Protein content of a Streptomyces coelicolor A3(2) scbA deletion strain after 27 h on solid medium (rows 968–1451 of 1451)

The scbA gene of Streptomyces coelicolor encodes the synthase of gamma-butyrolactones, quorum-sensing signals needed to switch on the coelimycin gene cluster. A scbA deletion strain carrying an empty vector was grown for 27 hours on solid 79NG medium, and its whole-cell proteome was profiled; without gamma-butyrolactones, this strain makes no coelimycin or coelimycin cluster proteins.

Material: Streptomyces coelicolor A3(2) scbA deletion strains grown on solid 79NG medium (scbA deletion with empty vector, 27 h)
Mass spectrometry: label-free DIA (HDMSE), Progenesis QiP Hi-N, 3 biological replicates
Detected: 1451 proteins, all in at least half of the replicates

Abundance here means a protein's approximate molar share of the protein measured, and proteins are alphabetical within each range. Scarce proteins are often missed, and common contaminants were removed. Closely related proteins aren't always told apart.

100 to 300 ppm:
argG Argininosuccinate synthase
aroA2 3-phosphoshikimate 1-carboxyvinyltransferase 2
cvnB12 Roadblock/LAMTOR2 domain-containing protein
cvnC1 DUF742 domain-containing protein
dao D-amino-acid oxidase
egtA Glutamate--cysteine ligase EgtA
fabF3 3-oxoacyl-[acyl carrier protein] synthase II
fabH4 Beta-ketoacyl-[acyl-carrier-protein] synthase III 4
folE GTP cyclohydrolase 1
folP Dihydropteroate synthase
ftsE Cell division ATP-binding protein FtsE
hemB Delta-aminolevulinic acid dehydratase
hutI Imidazolonepropionase
metZ Methyltransferase
mqnE Aminodeoxyfutalosine synthase
murB UDP-N-acetylenolpyruvoylglucosamine reductase
nadB L-aspartate oxidase
nagD N-acetylglucosamine-6-phosphate deacetylase
nagE2 PTS system N-acetylglucosamine-specific EIIC component
orfsyn Radical SAM core domain-containing protein
pccB Propionyl-CoA carboxylase complex B subunit
pepP2 Xaa-Pro aminopeptidase 2
pheA Prephenate dehydratase
pyrF Orotidine 5'-phosphate decarboxylase
recN DNA repair protein RecN
rex Redox-sensing transcriptional repressor Rex
rnhA Ribonuclease HI
rsmI Ribosomal RNA small subunit methyltransferase I
SCO0167 UspA domain-containing protein
SCO0260 ABM domain-containing protein
SCO0775 Nitroreductase family deazaflavin-dependent oxidoreductase
SCO0788 Uncharacterized protein
SCO0797 Integral membrane protein
SCO0821 Threonine dehydratase
SCO0929 SAM-dependent methyltransferase
SCO1337 Oxidoreductase
SCO1340 DinB family protein
SCO1410 GntR-family transcriptional regulator
SCO1530 HIT domain-containing protein
SCO1556 Acetyltransferase
SCO1560 Phosphatase
SCO1566 Acyltransferase
SCO1569 Oxidoreductase
SCO1602 SseB protein N-terminal domain-containing protein
SCO1792 Putative 3-methyladenine DNA glycosylase
SCO1917 HTH tetR-type domain-containing protein
SCO1938 Glucose-6-phosphate dehydrogenase assembly protein OpcA
SCO1993 Methyltransferase type 11 domain-containing protein
SCO2008 Branched chain amino acid binding protein
SCO2011 Branched chain amino acid transport ATP-binding protein
SCO2262 Oxidoreductase
SCO2339 FHA domain-containing protein
SCO2404 Sugar-binding receptor
SCO2444 Fatty acid synthase
SCO2447 Trypsin-co-occurring domain-containing protein
SCO2478 Reductase
SCO2667 PPM-type phosphatase domain-containing protein
SCO2883 Cytochrome P450
SCO2942 Oxidoreductase
SCO3174 Exodeoxyribonuclease (Putative secreted protein)
SCO3235 ABC transporter
SCO3407 Zinc-dependent metalloprotease
SCO3479 Beta-galactosidase
SCO3644 Lipase/esterase
SCO3761 Uncharacterized protein
SCO3779 Nucleoside hydrolase
SCO3793 Bacterial Pleckstrin homology domain-containing protein
SCO3857 Regulatory protein
SCO3950 Hydrolase
SCO4013 Secreted penicillin-binding protein
SCO4238 Guanyltransferase
SCO4298 Carboxylic ester hydrolase
SCO4524 Membrane protein
SCO4596 Two-component system response regulator
SCO4636 UPF0336 protein SCO4636
SCO4915 Integral membrane protein
SCO4987 D-amino acid deaminase
SCO4989 IclR-family transcriptional regulatory protein
SCO5101 SPOR domain-containing protein
SCO5122 Peptidase
SCO5140 Cytokinin riboside 5'-monophosphate phosphoribohydrolase
SCO5283 Two-component system response regulator
SCO5492 Oxidoreductase
SCO5649 Maleylpyruvate isomerase family mycothiol-dependent enzyme
SCO5651 Rossmann fold nucleotide-binding protein
SCO5725 ESAT-6-like protein
SCO5747 Regulatory protein
SCO5751 Membrane protein
SCO5822 DNA topoisomerase (ATP-hydrolyzing)
SCO5854 thiosulfate sulfurtransferase
SCO5875 Trk system potassium uptake protein TrkA
SCO5982 Regulator
SCO6061 peptide-methionine (R)-S-oxide reductase
SCO6165 DksA C4-type domain-containing protein
SCO6166 Rod shape-determining protein MreB
SCO6264 Reductase
SCO6439 DNA-binding protein
SCO6487 Aminoacylase
SCO6488 Acyl-peptide hydrolase
SCO6493 VOC domain-containing protein
SCO6637 CBS domain-containing protein
SCO6745 SalK
SCO6968 Probable long-chain-fatty-acid-CoA ligase
SCO7467 Prenyltransferase
SCO7523 Chaperone
SCO7657 Secreted protein
sigR ECF RNA polymerase sigma factor SigR
uvrB UvrABC system protein B
whiA Probable cell division protein WhiA

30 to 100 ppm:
actII-2 Probable actinorhodin transporter
actII-4 Probable actinorhodin operon activatory protein
actVA6 ABM domain-containing protein
add1 Adenosine deaminase 1
add2 Adenosine deaminase 2
argF Ornithine carbamoyltransferase
argH Argininosuccinate lyase
bfr Bacterioferritin
cobD Cobalamin biosynthesis protein CobD
cobT Nicotinate-nucleotide--dimethylbenzimidazole phosphoribosyltransferase
cvnB6 Roadblock/LAMTOR2 domain-containing protein
cvnD12 Conserved ATP/GTP-binding protein
cvnD5 ATP/GTP-binding protein
cysC Adenylyl-sulfate kinase
dasR HTH-type transcriptional repressor DasR
desC Lysine N-acyltransferase MbtK
desR DmdR1 protein
dnaJ2 Chaperone protein DnaJ 2
dnaX DNA polymerase III subunit gamma/tau
dut Deoxyuridine 5'-triphosphate nucleotidohydrolase
dxs1 1-deoxy-D-xylulose-5-phosphate synthase 1
ecaD1 Oxidoreductase
ecrA1 Putative two-component sensor kinase
ectA L-2,4-diaminobutyric acid acetyltransferase
ectC L-ectoine synthase
fabH2 Beta-ketoacyl-[acyl-carrier-protein] synthase III 2
fbiB Bifunctional F420 biosynthesis protein FbiB
gdhA Glutamate dehydrogenase
glgP glycogen phosphorylase
gpmI 2,3-bisphosphoglycerate-independent phosphoglycerate mutase
guaB2 Inosine monophosphate dehydrogenase
hasP 3-hydroxyasparagine phosphotransferase
ilvN Acetolactate synthase small subunit
ispD 2-C-methyl-D-erythritol 4-phosphate cytidylyltransferase
metF Methylenetetrahydrofolate reductase
metN Methionine import ATP-binding protein MetN
miaB tRNA-2-methylthio-N(6)-dimethylallyladenosine synthase
moaB Molybdenum cofactor biosynthesis protein (Putative secreted protein)
nadA Quinolinate synthase
nagB Glucosamine-6-phosphate deaminase
nirC Nitrite reductase small subunit NirC
nuoB1 NADH-quinone oxidoreductase subunit B 1
nuoG NADH-quinone oxidoreductase subunit G
obg GTPase Obg
ORF4 Oxidoreductase
pcaF Beta-ketoadipyl-CoA thiolase
pepE Peptidase E
pglZ Alkaline phosphatase-like protein PglZ
pgm2 Phosphoglycerate mutase
pheS Phenylalanine--tRNA ligase alpha subunit
pkaA Serine/threonine-protein kinase PkaA
pksC Serine/threonine-protein kinase PksC
proC Pyrroline-5-carboxylate reductase
prsH Anti-sigma factor
pup Prokaryotic ubiquitin-like protein Pup
pyrC Dihydroorotase
pyrD Dihydroorotate dehydrogenase (quinone)
pyrE Orotate phosphoribosyltransferase
pyrR Bifunctional protein PyrR
rbpA RNA polymerase-binding protein RbpA
redR 3-oxoacyl-[acyl-carrier-protein] synthase 2
rsmA Ribosomal RNA small subunit methyltransferase A
SCE29.0 Hydrolase
SCO0103 nitric oxide dioxygenase
SCO0169 CBS domain-containing protein
SCO0199 Alcohol dehydrogenase
SCO0204 LuxR family two-component response regulator
SCO0222 Acetyltransferase
SCO0297 Secreted protein
SCO0315 Decarboxylase
SCO0383 Glycosyltransferase subfamily 4-like N-terminal domain-containing protein
SCO0386 Asparagine synthetase
SCO0400 Epimerase
SCO0427 Hydrolase
SCO0492 Peptide synthetase
SCO0727 ATP-grasp domain-containing protein
SCO0803 RNA polymerase sigma factor
SCO0957 Oxidoreductase
SCO0993 ATP-grasp domain-containing protein
SCO0995 Methyltransferase
SCO1008 HTH arsR-type domain-containing protein
SCO1026 Transcriptional regulatory protein
SCO1078 LacI-family transcriptional regulator
SCO1080 HpcH/HpaI aldolase/citrate lyase domain-containing protein
SCO1162 Methyltransferase
SCO1262 GntR-family transcriptional regulator
SCO1366 Transcription regulator PadR N-terminal domain-containing protein
SCO1395 MutT-like protein
SCO1407 Chromosome segregation ATPase
SCO1548 Transcription factor zinc-finger domain-containing protein
SCO1604 Mini-circle uncharacterized 19.1 kDa protein
SCO1647 Proteasome accessory factor PafA2
SCO1657 Methionine synthase
SCO1699 Transcriptional regulator
SCO1705 Alcohol dehydrogenase (Zinc-binding)
SCO1766 Glycohydrolase
SCO1774 Regulatory protein
SCO1817 Metalloprotease TldD/E C-terminal domain-containing protein
SCO1901 Zinc-binding dehydrogenase
SCO2068 Secreted alkaline phosphatase
SCO2069 Dienelactone hydrolase domain-containing protein
SCO2105 Transcriptional regulatory protein
SCO2122 Phospholipid/glycerol acyltransferase domain-containing protein
SCO2167 F0F1 ATP synthase
SCO2170 Methyltransferase
SCO2243 TetR-family transcriptional regulator
SCO2280 TetR-family transcriptional regulator
SCO2317 Methyltransferase
SCO2370 DUF3052 domain-containing protein
SCO2386 PucR family transcriptional regulator
SCO2407 Aldose 1-epimerase
SCO2449 AAA+ ATPase domain-containing protein
SCO2513 HTH cro/C1-type domain-containing protein
SCO2553 Oxidoreductase
SCO2590 Glycosyltransferase
SCO2625 Uncharacterized N-acetyltransferase SCO2625
SCO2641 Resistance protein
SCO2696 2-hydroxyacid-family dehydrogenase
SCO2754 Xylose isomerase-like TIM barrel domain-containing protein
SCO2847 Oxidoreductase
SCO2978 Secreted protein
SCO2986 Organic hydroperoxide resistance protein
SCO3041 AMP-dependent synthetase/ligase domain-containing protein
SCO3074 Integral membrane protein
SCO3111 ABC transport system ATP-binding protein
SCO3194 Lipoprotein
SCO3201 TetR-family transcriptional regulator
SCO3222 Secreted protein
SCO3237 Alkaline phosphatase family protein
SCO3247 Acyl CoA oxidase
SCO3298 Oxidoreductase
SCO3322 Membrane protein
SCO3333 Hydrolase
SCO3384 DUF2520 domain-containing protein
SCO3389 Two component system response regulator
SCO3433 Clp R domain-containing protein
SCO3477 Dehydrogenase
SCO3546 Small secreted protein
SCO3578 Ion-transporting ATPase
SCO3658 Aspartate aminotransferase
SCO3766 Sporulation protein
SCO3773 LysR family transcriptional regulatory protein
SCO3799 SseB protein N-terminal domain-containing protein
SCO3800 Acyl-CoA dehydrogenase
SCO3823 Quinone oxidoreductase
SCO3834 3-Hydroxyacyl-CoA dehydrogenase
SCO3866 Methyltransferase FkbM domain-containing protein
SCO3913 N-acetyltransferase domain-containing protein
SCO3917 N-acetyltransferase domain-containing protein
SCO3941 Serine/threonineprotein kinase
SCO3977 Protease (Putative secreted protein)
SCO4020 Two component system response regulator
SCO4050 Lysine N-acyltransferase MbtK
SCO4161 Molybdopterin converting factor
SCO4163 Secreted protein
SCO4186 Uncharacterized N-acetyltransferase SCO4186
SCO4236 tRNA/rRNA methyltransferase
SCO4245 IraD/Gp25-like domain-containing protein
SCO4282 Dimeric protein
SCO4293 Threonine synthase
SCO4301 DNA-binding protein
SCO4323 Hydrolase
SCO4397 ABC transport system ATP-binding protein
SCO4402 Uncharacterized protein
SCO4417 Acetyltransferase
SCO4436 Lyase
SCO4444 Glutathione peroxidase
SCO4496 Acetyltransferase
SCO4584 Membrane protein
SCO4594 Oxidoreductase
SCO4830 Glycine betaine ABC transport system ATP-binding protein
SCO4833 Phosphorylmutase
SCO4871 TetR-family transcriptional regulator
SCO4884 Lipoprotein
SCO4912 Aldehyde dehydrogenase
SCO4914 deoxyribose-phosphate aldolase
SCO4920 DeoR-family transcriptional regulator
SCO4957 Membrane protein
SCO4961 MarR-family transcriptional regulator
SCO4984 Aminotransferase
SCO5028 ATP-binding protein
SCO5035 ABC transporter ATP-binding protein
SCO5062 DNA-binding protein
SCO5088 Actinorhodin polyketide putative beta-ketoacyl synthase 2
SCO5089 Actinorhodin polyketide synthase acyl carrier protein
SCO5170 TetR-family transcriptional regulator
SCO5172 Hydrolase
SCO5192 ABC1 atypical kinase-like domain-containing protein
SCO5197 AIM24 family protein
SCO5241 DAGKc domain-containing protein
SCO5275 ATP/GTP binding protein
SCO5337 XRE family transcriptional regulator
SCO5398 VOC domain-containing protein
SCO5465 Pyrroline-5-carboxylate reductase catalytic N-terminal domain-containing protein
SCO5475 SseB protein C-terminal domain-containing protein
SCO5486 Pyridoxal-phosphate-dependent aminotransferase
SCO5491 Cytokinin riboside 5'-monophosphate phosphoribohydrolase
SCO5497 Cupin 2 conserved barrel domain-containing protein
SCO5605 Uncharacterized protein
SCO5656 Transcriptional regulatory protein
SCO5660 Secreted peptidase
SCO5695 Putative zinc metalloprotease SCO5695
SCO6019 Uncharacterized protein
SCO6028 Ribonuclease
SCO6041 Coproporphyrinogen III oxidase
SCO6065 Secreted substrate-binding protein
SCO6075 Calcineurin-like phosphoesterase domain-containing protein
SCO6084 DNA polymerase
SCO6195 Acetyl-coenzyme A synthetase
SCO6445 inositol-phosphate phosphatase
SCO6454 ABC transporter ATP-binding protein
SCO6466 Transferase
SCO6536 SAM-dependent methyltransferase
SCO6540 Putative pterin-4-alpha-carbinolamine dehydratase
SCO6549 Methyltransferase domain-containing protein
SCO6643 N-acetyltransferase domain-containing protein
SCO6660 Glucose-6-phosphate dehydrogenase assembly protein OpcA
SCO6753 Nucleotide sugar-1-phosphate transferase
SCO6759 Phytoene synthase
SCO6816 ABC transporter binding lipoprotein
SCO6827 Polyketide synthase
SCO6960 DUF4916 domain-containing protein
SCO6979 Probable solute-binding lipoprotein
SCO6981 Probable ABC transport protein_ ATP-binding component
SCO6982 Xylose isomerase-like TIM barrel domain-containing protein
SCO7072 DhaL domain-containing protein
SCO7102 Uncharacterized protein
SCO7400 ABC-transport protein_ ATP-binding component
SCO7475 Phenylacetic acid degradation NADH oxidoreductase PaaE
SCO7588 Oxidoreductase
SCO7617 SAM-dependent methyltransferase
SCO7632 GlcNAc-PI de-N-acetylase
SCO7654 Oxidoreductase
SCO7655 Oxidoreductase
SCP1.199c Secreted esterase
tal1 Transaldolase 1
trpA Tryptophan synthase alpha chain
trpB Tryptophan synthase beta chain
trpC2 Indole-3-glycerol phosphate synthase 2
trpE Anthranilate synthase component 1
truB tRNA pseudouridine synthase B
trxA2 Thioredoxin
uvrA UvrABC system protein A
xyoA Alditol oxidase
zwf3 6-phosphogluconate dehydrogenase_ decarboxylating

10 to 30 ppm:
actIII Putative ketoacyl reductase
arcA Arginine deiminase
atpB ATP synthase subunit a
dcd dCTP deaminase, dUMP-forming
ddl D-alanine--D-alanine ligase
glpK2 Glycerol kinase 2
gluD Glutamate permease
ilvB Acetolactate synthase
paaA Phenylacetic acid degradation protein PaaA
pgi1 Glucose-6-phosphate isomerase 1
pkaB Serine/threonine-protein kinase PkaB
qcrB Cytochrome bc1 complex cytochrome b subunit
redY RedY protein
SCO0168 Possible regulator protein
SCO0198 UspA domain-containing protein
SCO0269 Lantibiotic dehydratase
SCO0392 Methyltransferase
SCO0398 Glycosyl transferase
SCO0526 Possible oxidoreductase
SCO0590 Oxidoreductase
SCO1085 Acyltransferase
SCO1199 Oxidoreductase
SCO1210 Transcriptional regulatory protein
SCO1222 Amidinotransferase
SCO1304 CoA-binding domain-containing protein
SCO1335 Oxidoreductase
SCO1422 Membrane protein
SCO1506 Conserved ATP/GTP binding protein
SCO1803 Oxidoreductase
SCO1868 Aminotransferase class V domain-containing protein
SCO2072 N-acetyltransferase domain-containing protein
SCO2237 Lyase
SCO2279 DNA primase/polymerase bifunctional N-terminal domain-containing protein
SCO2281 Two-component system response-regulator
SCO2295 HTH merR-type domain-containing protein
SCO2695 Sulfatase-modifying factor enzyme domain-containing protein
SCO2894 ABC-transport protein_ ATP-binding component
SCO2915 DUF2017 domain-containing protein
SCO3091 Cyclopropane-fatty-acyl-phospholipid synthase
SCO3093 Hydrolase
SCO3210 Phospho-2-dehydro-3-deoxyheptonate aldolase
SCO3221 Oxidoreductase
SCO3228 Glycolate oxidase
SCO3238 Xylose isomerase-like TIM barrel domain-containing protein
SCO3241 Putaive isomerase
SCO3306 Aminotransferase
SCO3538 Uncharacterized protein
SCO3581 GatB/YqeY domain-containing protein
SCO3582 Secreted protein
SCO3791 VWFA domain-containing protein
SCO3833 Transcriptional regulator
SCO3966 Secreted protein
SCO4113 FAD dependent oxidoreductase domain-containing protein
SCO4248 Phage tail protein
SCO4280 Reductase
SCO4499 TetR-family regulatory protein
SCO4633 NAD(P)-binding domain-containing protein
SCO4792 Two-component system DNA-binding response regulator
SCO4986 D-aminoacylase
SCO5074 Dehydratase
SCO5200 Membrane protein
SCO5312 Pyridoxamine 5'-phosphate oxidase putative domain-containing protein
SCO5493 Cobalamin-independent methionine synthase MetE C-terminal/archaeal domain-containing protein
SCO5550 Transcriptional regulator
SCO5612 ATP binding protein
SCO6003 DNA-binding protein
SCO6062 ABC transporter ATP-binding subunit
SCO6268 Histidine kinase
SCO6590 Secreted esterase
SCO6731 Thiolase
SCO6775 Transcriptional regulator
SCO6789 3-hydroxyacyl-CoA dehydrogenase
SCO6814 ABC transport protein ATP-binding component
SCO6817 Uncharacterized protein
SCO6820 Oxidoreductase
SCO6821 CTP synthase (glutamine hydrolyzing)
SCO6824 Phosphonopyruvate decarboxylase
SCO6825 Integral membrane protein
SCO6826 Beta-ketoacyl-[acyl-carrier-protein] synthase III C-terminal domain-containing protein
SCO6862 Uncharacterized protein
SCO7205 Hydrolase
SCO7299 Stress-inducible protein
SCO7468 Flavin-binding monooxygenase
SCP1.14c Uncharacterized protein
trpG Probable anthranilate synthase component II
xylB Xylulose kinase

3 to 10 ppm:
actII-1 Transcriptional regulatory protein
actVA1 Integral membrane protein
kynA Tryptophan 2_3-dioxygenase
mtnA Methylthioribose-1-phosphate isomerase
nuoC NADH-quinone oxidoreductase subunit C
nuoD2 NADH-quinone oxidoreductase subunit D 2
paaD Phenylacetic acid degradation protein PaaD
pdxH Pyridoxine/pyridoxamine 5'-phosphate oxidase
ppa Inorganic pyrophosphatase
ruvB Holliday junction branch migration complex subunit RuvB
SCO0563 WGR domain-containing protein
SCO1319 Membrane protein
SCO1455 Hydrolase
SCO1909 ABM domain-containing protein
SCO2123 Esterase/lipase
SCO3240 Sugar phosphate isomerase
SCO3346 Transcriptional regulator
SCO3577 Ion-transporting ATPase
SCO4076 LSR2-like protein
SCO4129 Integral membrane protein
SCO4371 DinB family protein
SCO4576 Putative restriction endonuclease domain-containing protein
SCO5073 Oxidoreductase
SCO5482 Thioesterase family protein
SCO6134 Regulatory protein
SCO6423 Lipoate-protein ligase
SCO6513 Peptide chain release factor 1
SCO6829 Oxidoreductase
SCO7139 Aldehyde dehydrogenase
SCP1.300 Acetaldehyde dehydrogenase

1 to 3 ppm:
actII-3 Putative membrane protein ActII-3
eno2 Enolase 2
SCO0396 DUF4910 domain-containing protein
SCO1178 DUF4440 domain-containing protein
SCO1571 Pyridoxamine 5'-phosphate oxidase putative domain-containing protein
SCO4585 ABC transporter ATP-binding protein
SCO5420 Cholesterol esterase
SCO7294 Stress protein

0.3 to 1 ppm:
nuoE NuoE_ NADH dehydrogenase subunit
SCO1669 ATP/GTP-binding protein
SCO7554 LacI-family transcriptional regulator
ureB Urease subunit beta

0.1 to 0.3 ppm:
SCO7568 Regulatory protein

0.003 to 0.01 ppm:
nucS Endonuclease NucS